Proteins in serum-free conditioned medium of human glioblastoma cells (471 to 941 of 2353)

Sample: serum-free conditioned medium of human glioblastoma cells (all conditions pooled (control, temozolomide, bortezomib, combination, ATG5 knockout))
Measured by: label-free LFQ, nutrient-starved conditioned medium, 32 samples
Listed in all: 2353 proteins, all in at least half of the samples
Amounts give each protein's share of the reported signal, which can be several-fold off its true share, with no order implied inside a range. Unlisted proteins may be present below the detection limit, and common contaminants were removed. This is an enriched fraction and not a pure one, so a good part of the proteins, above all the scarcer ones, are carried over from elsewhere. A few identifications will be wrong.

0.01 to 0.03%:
ABI3BP [Q7Z7G0]: annotated in: secreted; ABRACL [Q9P1F3]; ACO1 [P21399]: annotated in: cytoplasm and cytosol; ACTL6A [O96019]: annotated in: nucleus; ACTR1A [P61163]: annotated in: cytoplasm and cytoskeleton; ADAM10 [O14672]: annotated in: cell membrane and Golgi; ADAMTS1 [Q9UHI8]: annotated in: secreted and extracellular space; ADAMTSL1 [Q8N6G6]: annotated in: secreted and extracellular space; ADH5 [P11766]: annotated in: cytoplasm; ADK [P55263]: annotated in: nucleus and cytoplasm; ADSL [P30566]; ADSS2 [P30520]: annotated in: cytoplasm and mitochondrion; AIFM1 [O95831]: annotated in: mitochondrion and cytoplasm; AIMP1 [Q12904]: annotated in: nucleus and cytoplasm; AK1 [P00568]: annotated in: cytoplasm; AK2 [P54819]: annotated in: mitochondrion; ALDOC [P09972]; ALYREF [Q86V81]: annotated in: nucleus and cytoplasm; ANP32B [Q92688]: annotated in: nucleus and cytoplasm; ANXA5 [P08758]; ANXA6 [P08133]: annotated in: cytoplasm and melanosome; AP1B1 [Q10567]: annotated in: Golgi and cytoplasmic vesicle; AP1G1 [O43747]: annotated in: Golgi and cytoplasmic vesicle; AP1M1 [Q9BXS5]: annotated in: Golgi and cytoplasmic vesicle; AP2A1 [O95782]: annotated in: cell membrane and membrane; AP2M1 [Q96CW1]: annotated in: cell membrane and membrane; API5 [Q9BZZ5]: annotated in: nucleus and cytoplasm; ARF1 [P84077]: annotated in: Golgi and synapse; ARHGAP1 [Q07960]: annotated in: cytoplasm.
ARPC1A [Q92747]: annotated in: cytoplasm and cytoskeleton; ARPC3 [O15145]: annotated in: cytoplasm and cytoskeleton; ARPC5 [O15511]: annotated in: cytoplasm and cytoskeleton; ATP6V1A [P38606]: annotated in: cytoplasm and cytosol; ATP6V1B2 [P21281]: annotated in: apical cell membrane and melanosome; B4GALT1 [P15291]: annotated in: Golgi and cell membrane; B4GAT1 [O43505]: annotated in: Golgi; BAG3 [O95817]: annotated in: nucleus and cytoplasm; BANF1 [O75531]: annotated in: nucleus and chromosome; BIN1 [O00499]: annotated in: nucleus and cytoplasm; BLMH [Q13867]: annotated in: cytoplasm and cytoplasmic granule; BLVRA [P53004]: annotated in: cytoplasm and cytosol; BTD [P43251]: annotated in: secreted and extracellular space; BTF3 [P20290]: annotated in: cytoplasm and nucleus; BUB3 [O43684]: annotated in: nucleus and chromosome; CAB39 [Q9Y376]: annotated in: cytoplasm; CAP2 [P40123]: annotated in: cell membrane; CAPG [P40121]: annotated in: nucleus and cytoplasm; CAPN1 [P07384]: annotated in: cytoplasm and cell membrane; CAPNS1 [P04632]: annotated in: cytoplasm and cell membrane; CAPZA1 [P52907]: annotated in: cytoplasm and cytoskeleton; CAPZA2 [P47755]; CARHSP1 [Q9Y2V2]: annotated in: cytoplasm and p-body; CARS1 [P49589]: annotated in: cytoplasm; CBR3 [O75828]: annotated in: cytoplasm; CBX1 [P83916]: annotated in: nucleus; CBX5 [P45973]: annotated in: nucleus and chromosome; CCDC124 [Q96CT7]: annotated in: cytoplasm and cytoskeleton; CCN2 [P29279]: annotated in: secreted and extracellular space.
CD2AP [Q9Y5K6]: annotated in: cytoplasm and cytoskeleton; CDH11 [P55287]: annotated in: cell membrane; CFB [P00751]: annotated in: secreted and cell surface; CFL2 [Q9Y281]: annotated in: nucleus and cytoplasm; CHMP4B [Q9H444]: annotated in: cytoplasm and cytosol; CIRBP [Q14011]: annotated in: nucleus and nucleoplasm; CKAP5 [Q14008]: annotated in: cytoplasm and cytoskeleton; CLSTN3 [Q9BQT9]: annotated in: postsynaptic cell membrane and endoplasmic reticulum; CMPK1 [P30085]: annotated in: nucleus and cytoplasm; CNN2 [Q99439]; CNN3 [Q15417]; COL4A1 [P02462]: annotated in: secreted and extracellular space; COL6A3 [P12111]: annotated in: secreted and extracellular space; COPS2 [P61201]: annotated in: cytoplasm and nucleus; COPS3 [Q9UNS2]: annotated in: cytoplasm and nucleus; COPS4 [Q9BT78]: annotated in: cytoplasm and nucleus; CORO1B [Q9BR76]: annotated in: cytoplasm and cytoskeleton; CPE [P16870]: annotated in: cytoplasmic vesicle and secretory vesicle; CPOX [P36551]: annotated in: mitochondrion; CRIM1 [Q9NZV1]: annotated in: secreted and cell membrane; CRIP2 [P52943]; CRK [P46108]: annotated in: cytoplasm and cell membrane; CRKL [P46109]; CRTAP [O75718]: annotated in: secreted and extracellular space; CRYZ [Q08257]: annotated in: cytoplasm; CTNNB1 [P35222]: annotated in: cytoplasm and nucleus; CTTN [Q14247]: annotated in: cytoplasm and cytoskeleton; CUL2 [Q13617]: annotated in: nucleus; CUTA [O60888].
CYRIB [Q9NUQ9]: annotated in: membrane and mitochondrion; DARS1 [P14868]: annotated in: cytoplasm and cytosol; DBI [P07108]: annotated in: endoplasmic reticulum and Golgi; DBNL [Q9UJU6]: annotated in: cytoplasm and cytoskeleton; DCTN1 [Q14203]: annotated in: cytoplasm and cytoskeleton; DCTN2 [Q13561]: annotated in: cytoplasm and cytoskeleton; DCTPP1 [Q9H773]: annotated in: mitochondrion and nucleus; DDAH2 [O95865]: annotated in: cytoplasm and mitochondrion; DDT/DDTL [P30046]: annotated in: cytoplasm; DDX1 [Q92499]: annotated in: nucleus and cytoplasm; DDX17 [Q92841]: annotated in: nucleus and nucleolus; DHX15 [O43143]: annotated in: nucleus and nucleolus; DHX9 [Q08211]: annotated in: nucleus and nucleoplasm; DNAJA1 [P31689]: annotated in: membrane and cytoplasm; DNAJB1 [P25685]: annotated in: cytoplasm and nucleus; DNAJC8 [O75937]: annotated in: nucleus; DNAJC9 [Q8WXX5]: annotated in: nucleus and cytoplasm; DUT [P33316]: annotated in: nucleus and mitochondrion; DYNC1I2 [Q13409]: annotated in: cytoplasm and cytoskeleton; EDF1 [O60869]: annotated in: cytoplasm and nucleus; EEA1 [Q15075]: annotated in: cytoplasm and early endosome membrane; EFEMP2 [O95967]: annotated in: secreted and extracellular space; EFHD2 [Q96C19]: annotated in: membrane raft; EFTUD2 [Q15029]: annotated in: nucleus; EHD2 [Q9NZN4]: annotated in: cell membrane and membrane; EIF1 [P41567]: annotated in: cytoplasm; EIF2A [Q9BY44]; EIF2S1 [P05198]: annotated in: cytoplasm and stress granule; EIF2S2 [P20042]: annotated in: cytoplasm and cytosol.
EIF3C/EIF3CL [Q99613]: annotated in: cytoplasm; EIF3D [O15371]: annotated in: cytoplasm; EIF3F [O00303]: annotated in: cytoplasm; EIF3G [O75821]: annotated in: cytoplasm and nucleus; EIF3I [Q13347]: annotated in: cytoplasm; EIF3J [O75822]: annotated in: cytoplasm; EIF3L [Q9Y262]: annotated in: cytoplasm; EIF3M [Q7L2H7]: annotated in: cytoplasm; EIF4A2 [Q14240]; EIF4B [P23588]; EIF4H [Q15056]: annotated in: cytoplasm and perinuclear region; EIF5B [O60841]: annotated in: cytoplasm; ELAVL1 [Q15717]: annotated in: cytoplasm and nucleus; ELOB [Q15370]: annotated in: nucleus; ELOC [Q15369]: annotated in: nucleus; ENO2 [P09104]: annotated in: cytoplasm and cell membrane; ENOPH1 [Q9UHY7]: annotated in: cytoplasm and nucleus; EPB41L2 [O43491]: annotated in: cytoplasm and cytoskeleton; EPS15L1 [Q9UBC2]: annotated in: cell membrane and nucleus; ERAP1 [Q9NZ08]: annotated in: endoplasmic reticulum; ERH [P84090]: annotated in: nucleus; ERP29 [P30040]: annotated in: endoplasmic reticulum and melanosome; ERP44 [Q9BS26]: annotated in: endoplasmic reticulum; ETF1 [P62495]: annotated in: cytoplasm; EWSR1 [Q01844]: annotated in: nucleus and cytoplasm; EXT1 [Q16394]: annotated in: Golgi and endoplasmic reticulum; EXT2 [Q93063]: annotated in: Golgi and endoplasmic reticulum; FAH [P16930]; FAM3C [Q92520]: annotated in: secreted and cytoplasmic vesicle.
FDPS [P14324]: annotated in: cytoplasm; FERMT2 [Q96AC1]: annotated in: cytoplasm and cell cortex; FHL2 [Q14192]: annotated in: cytoplasm and nucleus; FKBP1A [P62942]: annotated in: cytoplasm and cytosol; FKBP3 [Q00688]: annotated in: nucleus; FLII [Q13045]: annotated in: nucleus and cytoplasm; FTO [Q9C0B1]: annotated in: nucleus and cytoplasm; FUBP1 [Q96AE4]: annotated in: nucleus; FUCA1 [P04066]: annotated in: lysosome; FUS [P35637]: annotated in: nucleus; GALNS [P34059]: annotated in: lysosome; GALNT10 [Q86SR1]: annotated in: Golgi; GALNT2 [Q10471]: annotated in: Golgi and secreted; GART [P22102]; GBP1 [P32455]: annotated in: cytoplasmic vesicle membrane and Golgi; GFRA1 [P56159]: annotated in: cell membrane and Golgi; GLG1 [Q92896]: annotated in: Golgi and cytoplasm; GLOD4 [Q9HC38]: annotated in: mitochondrion; GLUD1/GLUD2 [P00367]: annotated in: mitochondrion and endoplasmic reticulum; GM2A [P17900]: annotated in: lysosome; GMFB [P60983]; GMPS [P49915]: annotated in: cytoplasm and cytosol; GNPDA1 [P46926]: annotated in: cytoplasm; GNS [P15586]: annotated in: lysosome; GOLGB1 [Q14789]: annotated in: Golgi; GOLM1 [Q8NBJ4]: annotated in: Golgi; GRB2 [P62993]: annotated in: nucleus and cytoplasm; GSPT1 [P15170]; H3C1/H3-4/H3-5 [P68431]: annotated in: nucleus and chromosome.
HAT1 [O14929]: annotated in: nucleus and mitochondrion; HDLBP [Q00341]: annotated in: cytoplasm and nucleus; HEBP2 [Q9Y5Z4]: annotated in: cytoplasm and mitochondrion; HEXA [P06865]: annotated in: lysosome; HGS [O14964]: annotated in: cytoplasm and early endosome membrane; HINT1 [P49773]: annotated in: cytoplasm and nucleus; HMGB2 [P26583]: annotated in: nucleus and chromosome; HNRNPDL [O14979]: annotated in: nucleus and cytoplasm; HNRNPF [P52597]: annotated in: nucleus and nucleoplasm; HNRNPH1 [P31943]: annotated in: nucleus and nucleoplasm; HNRNPM [P52272]: annotated in: nucleus and nucleolus; HNRNPUL1 [Q9BUJ2]: annotated in: nucleus; HNRNPUL2 [Q1KMD3]: annotated in: nucleus; HSP90AB2P [Q58FF8]: annotated in: cytoplasm; HSPG2 [P98160]: annotated in: secreted and extracellular space; HYOU1 [Q9Y4L1]: annotated in: endoplasmic reticulum; IARS1 [P41252]: annotated in: cytoplasm and cytosol; IDE [P14735]: annotated in: cytoplasm and cytosol; IFI30 [P13284]: annotated in: secreted and lysosome; IGFBP6 [P24592]: annotated in: secreted; IMPA1 [P29218]: annotated in: cytoplasm; IMPDH2 [P12268]: annotated in: cytoplasm and nucleus; IPO9 [Q96P70]: annotated in: cytoplasm and nucleus; IRGQ [Q8WZA9]: annotated in: lysosome and cytoplasmic vesicle; ITGB1 [P05556]: annotated in: cell membrane and cell projection; JPT1 [Q9UK76]: annotated in: nucleus and cytoplasm; KHDRBS1 [Q07666]: annotated in: nucleus and cytoplasm; KIF5B [P33176]: annotated in: cytoplasm and cytoskeleton; KPNA2 [P52292]: annotated in: cytoplasm and nucleus.
KPNA3 [O00505]: annotated in: cytoplasm and nucleus; KPNA4 [O00629]: annotated in: cytoplasm and nucleus; KTN1 [Q86UP2]: annotated in: endoplasmic reticulum; KYNU [Q16719]: annotated in: cytoplasm and cytosol; L1CAM [P32004]: annotated in: cell membrane and cell projection; LGALS3 [P17931]: annotated in: cytoplasm and nucleus; LGMN [Q99538]: annotated in: lysosome; LIMA1 [Q9UHB6]: annotated in: cytoplasm and cell junction; LIPA [P38571]: annotated in: lysosome; LOX [P28300]: annotated in: secreted and extracellular space; LPP [Q93052]: annotated in: nucleus and cytoplasm; LRP1 [Q07954]: annotated in: cell membrane and membrane; LRRC59 [Q96AG4]: annotated in: microsome membrane and endoplasmic reticulum; LRRFIP1 [Q32MZ4]: annotated in: nucleus and cytoplasm; LTA4H [P09960]: annotated in: cytoplasm; LTBP3 [Q9NS15]: annotated in: secreted and extracellular space; MACF1 [Q9UPN3]: annotated in: cytoplasm and cytoskeleton; MAGOHB [Q96A72]: annotated in: nucleus; MAN1B1 [Q9UKM7]: annotated in: endoplasmic reticulum; MANF [P55145]: annotated in: secreted and endoplasmic reticulum; MAP1LC3B/MAP1LC3B2 [Q9GZQ8]: annotated in: cytoplasmic vesicle and autophagosome membrane; MARS1 [P56192]: annotated in: cytoplasm and cytosol; MATR3 [P43243]: annotated in: nucleus; MCAM [P43121]: annotated in: membrane; MCFD2 [Q8NI22]: annotated in: endoplasmic reticulum and Golgi; MEAK7 [Q6P9B6]: annotated in: membrane and cytoplasm; MFAP2 [P55001]: annotated in: secreted and extracellular space; MFAP4 [P55083]: annotated in: secreted and extracellular space; MIF [P14174]: annotated in: secreted and cytoplasm.
MMP3 [P08254]: annotated in: secreted and extracellular space; MT2A/MT1X/MT1G/… [P02795]; MTPN [P58546]: annotated in: cytoplasm and nucleus; MYDGF [Q969H8]: annotated in: secreted and endoplasmic reticulum; MYL1/MYL3 [P05976]; MYOF [Q9NZM1]: annotated in: cell membrane and nucleus; NACA [Q13765]: annotated in: cytoplasm and nucleus; NAE1 [Q13564]: annotated in: cell membrane; NANS [Q9NR45]; NAP1L4 [Q99733]: annotated in: nucleus and cytoplasm; NARS1 [O43776]: annotated in: cytoplasm; NIT2 [Q9NQR4]: annotated in: cytoplasm; NME1 [P15531]: annotated in: cytoplasm and nucleus; NMT1 [P30419]: annotated in: cytoplasm and cytosol; NPEPL1 [Q8NDH3]; NPLOC4 [Q8TAT6]: annotated in: cytoplasm and cytosol; NPTX1 [Q15818]: annotated in: secreted and cytoplasmic vesicle; NSFL1C [Q9UNZ2]: annotated in: nucleus and Golgi; NT5DC1 [Q5TFE4]; NUDT21 [O43809]: annotated in: nucleus and cytoplasm; OLFML2A [Q68BL7]: annotated in: secreted; OTUB1 [Q96FW1]: annotated in: cytoplasm; P3H1 [Q32P28]: annotated in: endoplasmic reticulum and secreted; PABPN1/BCL2L2 [Q86U42]: annotated in: nucleus and cytoplasm; PAFAH1B2 [P68402]: annotated in: cytoplasm; PAFAH1B3 [Q15102]: annotated in: cytoplasm; PARP1 [P09874]: annotated in: chromosome and nucleus; PARVA [Q9NVD7]: annotated in: cell junction and focal adhesion; PCBP1 [Q15365]: annotated in: nucleus and cytoplasm.
PCBP2 [Q15366]: annotated in: nucleus and cytoplasm; PCOLCE [Q15113]: annotated in: secreted; PDIA6 [Q15084]: annotated in: endoplasmic reticulum and cell membrane; PDLIM7 [Q9NR12]: annotated in: cytoplasm and cytoskeleton; PDXK [O00764]: annotated in: cytoplasm and cytosol; PEA15 [Q15121]: annotated in: cytoplasm; PFDN2 [Q9UHV9]: annotated in: nucleus and cytoplasm; PFDN4 [Q9NQP4]: annotated in: nucleus and cytoplasm; PFN2 [P35080]: annotated in: cytoplasm and cytoskeleton; PGM1 [P36871]: annotated in: cytoplasm; PGP [A6NDG6]; PHPT1 [Q9NRX4]: annotated in: cytoplasm; PITHD1 [Q9GZP4]: annotated in: cytoplasm; PLAUR [Q03405]: annotated in: cell membrane and cell projection; PLBD2 [Q8NHP8]: annotated in: lysosome; PLOD1 [Q02809]: annotated in: rough endoplasmic reticulum membrane; PLOD2 [O00469]: annotated in: rough endoplasmic reticulum membrane; POFUT1 [Q9H488]: annotated in: endoplasmic reticulum; PPIC [P45877]: annotated in: cytoplasm; PPIF [P30405]: annotated in: mitochondrion; PPP1R14B [Q96C90]: annotated in: cytoplasm; PPP1R7 [Q15435]: annotated in: nucleus; PPP2CA [P67775]: annotated in: cytoplasm and nucleus; PRCP [P42785]: annotated in: lysosome; PRDX3 [P30048]: annotated in: mitochondrion and cytoplasm; PRDX5 [P30044]: annotated in: mitochondrion and cytoplasm; PREP [P48147]: annotated in: cytoplasm; PRMT1 [Q99873]: annotated in: nucleus and nucleoplasm; PROCR [Q9UNN8]: annotated in: membrane.
PRPF19 [Q9UMS4]: annotated in: nucleus and nucleoplasm; PRSS23 [O95084]: annotated in: secreted; PSMB5 [P28074]: annotated in: cytoplasm and nucleus; PSMB6 [P28072]: annotated in: cytoplasm and nucleus; PSMB8 [P28062]: annotated in: cytoplasm and nucleus; PSMC1 [P62191]: annotated in: cytoplasm and nucleus; PSMC2 [P35998]: annotated in: cytoplasm; PSMC3 [P17980]: annotated in: cytoplasm and nucleus; PSMC4 [P43686]: annotated in: cytoplasm and nucleus; PSMC5 [P62195]: annotated in: cytoplasm and nucleus; PSMC6 [P62333]: annotated in: cytoplasm and nucleus; PSMD11 [O00231]: annotated in: nucleus and cytoplasm; PSMD12 [O00232]; PSMD13 [Q9UNM6]; PSMD3 [O43242]; PSMD5 [Q16401]; PSMD6 [Q15008]; PSMD7 [P51665]; PTGES3 [Q15185]: annotated in: cytoplasm; PTGFRN [Q9P2B2]: annotated in: endoplasmic reticulum and Golgi; PTGR1 [Q14914]: annotated in: cytoplasm; PTMA [P06454]: annotated in: nucleus; PTMS [P20962]; PTPA [Q15257]: annotated in: cytoplasm and nucleus; PTPRK [Q15262]: annotated in: cell junction and adherens junction; PTX3 [P26022]: annotated in: secreted; PUF60 [Q9UHX1]: annotated in: nucleus; RAB7A [P51149]: annotated in: cytoplasmic vesicle and phagosome membrane; RAC1/RAC3 [P63000]: annotated in: cell membrane and melanosome.
RAD23A [P54725]: annotated in: nucleus; RANGAP1 [P46060]: annotated in: cytoplasm and nucleus; RBM3 [P98179]: annotated in: nucleus and cytoplasm; RBM8A [Q9Y5S9]: annotated in: nucleus and cytoplasm; RCC2 [Q9P258]: annotated in: nucleus and nucleolus; RCN2 [Q14257]: annotated in: endoplasmic reticulum; RECQL [P46063]: annotated in: nucleus; REXO2 [Q9Y3B8]: annotated in: mitochondrion and cytoplasm; RHOA [P61586]: annotated in: cell membrane and cytoplasm; RNASET2 [O00584]: annotated in: secreted and lysosome; RNPEP [Q9H4A4]: annotated in: secreted; RO60 [P10155]: annotated in: cytoplasm; RPL12 [P30050]: annotated in: cytoplasm; RPL4 [P36578]: annotated in: cytoplasm; RPL6 [Q02878]: annotated in: cytoplasm and cytosol; RPRD1B [Q9NQG5]: annotated in: nucleus; RPS12 [P25398]: annotated in: cytoplasm and nucleus; RPS16 [P62249]: annotated in: cytoplasm and nucleus; RPS2 [P15880]: annotated in: cytoplasm and nucleus; RPS21 [P63220]: annotated in: cytoplasm and cytosol; RPS28 [P62857]: annotated in: cytoplasm and cytosol; RPS3 [P23396]: annotated in: cytoplasm and nucleus; RPS3A [P61247]: annotated in: cytoplasm and nucleus; RPS5 [P46782]: annotated in: cytoplasm and nucleus; RPS7 [P62081]: annotated in: cytoplasm and cytoskeleton; RPS8 [P62241]: annotated in: cytoplasm and membrane; RPS9 [P46781]: annotated in: cytoplasm and nucleus; RUVBL1 [Q9Y265]: annotated in: nucleus and nucleoplasm; RUVBL2 [Q9Y230]: annotated in: nucleus and nucleoplasm.
SAE1 [Q9UBE0]: annotated in: nucleus; SAFB [Q15424]: annotated in: nucleus; SARS1 [P49591]: annotated in: cytoplasm and nucleus; SBDS [Q9Y3A5]: annotated in: cytoplasm and nucleus; SEC23B [Q15437]: annotated in: cytoplasmic vesicle and copii-coated vesicle membrane; SEC24C [P53992]: annotated in: cytoplasmic vesicle and copii-coated vesicle membrane; SEC31A [O94979]: annotated in: cytoplasm and cytoplasmic vesicle; SEMA3C [Q99985]: annotated in: secreted; SEMA7A [O75326]: annotated in: cell membrane; SEPHS1 [P49903]: annotated in: cell membrane and nucleus; SEPTIN10 [Q9P0V9]: annotated in: cytoplasm and cytoskeleton; SEPTIN11 [Q9NVA2]: annotated in: cytoplasm and cytoskeleton; SEPTIN9 [Q9UHD8]: annotated in: cytoplasm and cytoskeleton; SERPINB2 [P05120]: annotated in: cytoplasm and secreted; SEZ6L2 [Q6UXD5]: annotated in: cell membrane and endoplasmic reticulum; SF1 [Q15637]: annotated in: nucleus; SF3A1 [Q15459]: annotated in: nucleus; SF3B1 [O75533]: annotated in: nucleus; SF3B2 [Q13435]: annotated in: nucleus; SF3B4 [Q15427]: annotated in: nucleus; SGTA [O43765]: annotated in: cytoplasm and nucleus; SH3BGRL [O75368]: annotated in: cytoplasm and cytosol; SH3GL1 [Q99961]: annotated in: cytoplasm and early endosome membrane; SNRNP70 [P08621]: annotated in: nucleus and nucleoplasm; SNRPA [P09012]: annotated in: nucleus; SNRPB/SNRPN [P14678]: annotated in: cytoplasm and cytosol; SNRPD1 [P62314]: annotated in: cytoplasm and cytosol; SNRPD2 [P62316]: annotated in: cytoplasm and cytosol; SNRPD3 [P62318]: annotated in: cytoplasm and cytosol.
SNRPE [P62304]: annotated in: cytoplasm and cytosol; SQSTM1 [Q13501]: annotated in: cytoplasmic vesicle and autophagosome; SRP14 [P37108]: annotated in: cytoplasm; SRP9 [P49458]: annotated in: cytoplasm; SRSF1 [Q07955]: annotated in: cytoplasm and nucleus; SSC5D [A1L4H1]: annotated in: secreted and cytoplasm; STAM [Q92783]: annotated in: cytoplasm and early endosome membrane; STRAP [Q9Y3F4]: annotated in: cytoplasm and nucleus; STX7 [O15400]: annotated in: early endosome membrane; SUB1 [P53999]: annotated in: nucleus; SUGT1 [Q9Y2Z0]: annotated in: cytoplasm and nucleus; TARDBP [Q13148]: annotated in: nucleus and cytoplasm; TBL1XR1 [Q9BZK7]: annotated in: nucleus; TCN2 [P20062]: annotated in: secreted; TENM2 [Q9NT68]: annotated in: cell membrane and presynaptic cell membrane; TFG [Q92734]: annotated in: endoplasmic reticulum; TFPI [P10646]: annotated in: secreted and microsome membrane; TGFB2 [P61812]: annotated in: secreted and extracellular space; THOP1 [P52888]: annotated in: cytoplasm; THUMPD1 [Q9NXG2]; TMOD3 [Q9NYL9]: annotated in: cytoplasm and cytoskeleton; TMPO [P42166]: annotated in: nucleus and chromosome; TNPO1 [Q92973]: annotated in: cytoplasm and nucleus; TPP2 [P29144]: annotated in: cytoplasm and nucleus; TPR [P12270]: annotated in: nucleus and nuclear pore complex; TRIM28 [Q13263]: annotated in: nucleus; TSN [Q15631]: annotated in: cytoplasm and nucleus; TUBB2B [Q9BVA1]: annotated in: cytoplasm and cytoskeleton; TUBB3 [Q13509]: annotated in: cytoplasm and cytoskeleton.
TWF1 [Q12792]: annotated in: cytoplasm and cytoskeleton; TWSG1 [Q9GZX9]: annotated in: secreted; TXNDC17 [Q9BRA2]: annotated in: cytoplasm; U2AF2 [P26368]: annotated in: nucleus; UBA3 [Q8TBC4]; UBE2A [P49459]: annotated in: late endosome and lysosome; UFD1 [Q92890]: annotated in: nucleus and cytoplasm; UGP2 [Q16851]: annotated in: cytoplasm; ULBP2/RAET1G/RAET1L [Q9BZM5]: annotated in: cell membrane and endoplasmic reticulum; UROD [P06132]: annotated in: cytoplasm and cytosol; USP7 [Q93009]: annotated in: nucleus and cytoplasm; VAPA [Q9P0L0]: annotated in: endoplasmic reticulum and cell membrane; VARS1 [P26640]; VASP [P50552]: annotated in: cytoplasm and cytoskeleton; VEGFA [P15692]: annotated in: cytoplasm and nucleus; VPS26A [O75436]: annotated in: cytoplasm and endosome membrane; VPS29 [Q9UBQ0]: annotated in: cytoplasm and membrane; VTA1 [Q9NP79]: annotated in: cytoplasm and endosome membrane; WARS1 [P23381]: annotated in: cytoplasm; XPNPEP1 [Q9NQW7]: annotated in: cytoplasm and cytosol; XRN2 [Q9H0D6]: annotated in: nucleus and nucleolus.

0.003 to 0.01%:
ABHD14B [Q96IU4]: annotated in: cytoplasm and nucleus; ADAMTSL2 [Q86TH1]: annotated in: secreted; APLP2 [Q06481]: annotated in: cell membrane and nucleus; ARMT1 [Q9H993]; CANX [P27824]: annotated in: endoplasmic reticulum and mitochondrion; CARM1 [Q86X55]: annotated in: nucleus and cytoplasm; CHID1 [Q9BWS9]: annotated in: secreted and lysosome; CIAPIN1 [Q6FI81]: annotated in: cytoplasm and nucleus; CLTB [P09497]: annotated in: cytoplasmic vesicle membrane and membrane; CMBL [Q96DG6]: annotated in: cytoplasm and cytosol; COLGALT1 [Q8NBJ5]: annotated in: endoplasmic reticulum; CS [O75390]: annotated in: mitochondrion; CUL4B [Q13620]: annotated in: cytoplasm and nucleus; CYFIP1 [Q7L576]: annotated in: cytoplasm and perinuclear region; DDX3X [O00571]: annotated in: cell membrane and nucleus; DIAPH1 [O60610]: annotated in: cell membrane and cell projection.
DPP9 [Q86TI2]: annotated in: cytoplasm and cytosol; DYNLL2 [Q96FJ2]: annotated in: cytoplasm and cytoskeleton; EIF3E [P60228]: annotated in: cytoplasm and nucleus; FARSA [Q9Y285]: annotated in: cytoplasm; FARSB [Q9NSD9]: annotated in: cytoplasm; FHOD1 [Q9Y613]: annotated in: cytoplasm and cytoskeleton; GPS1 [Q13098]: annotated in: cytoplasm and nucleus; JPT2 [Q9H910]: annotated in: cytoplasm and nucleus; LARS1 [Q9P2J5]: annotated in: cytoplasm; NIF3L1 [Q9GZT8]: annotated in: cytoplasm and nucleus; NT5E [P21589]: annotated in: cell membrane; OXCT1 [P55809]: annotated in: mitochondrion; PICALM [Q13492]: annotated in: cell membrane and membrane; PITPNA [Q00169]: annotated in: cytoplasm and nucleus; PPP1R12A [O14974]: annotated in: cytoplasm and cytoskeleton; PRNP [P04156]: annotated in: cell membrane and Golgi.
RPL3 [P39023]: annotated in: nucleus and nucleolus; RPL7 [P18124]: annotated in: cytoplasm; SNX9 [Q9Y5X1]: annotated in: cytoplasmic vesicle membrane and cell membrane; SSRP1 [Q08945]: annotated in: nucleus and nucleolus; SUPT16H [Q9Y5B9]: annotated in: nucleus and chromosome; TCEA1 [P23193]: annotated in: nucleus; TCOF1 [Q13428]: annotated in: nucleus and nucleolus; TGFB1 [P01137]: annotated in: secreted and extracellular space; UBE2K [P61086]: annotated in: cytoplasm; UCHL3 [P15374]: annotated in: cytoplasm; USO1 [O60763]: annotated in: cytoplasm and cytosol; VWA1 [Q6PCB0]: annotated in: secreted and extracellular space.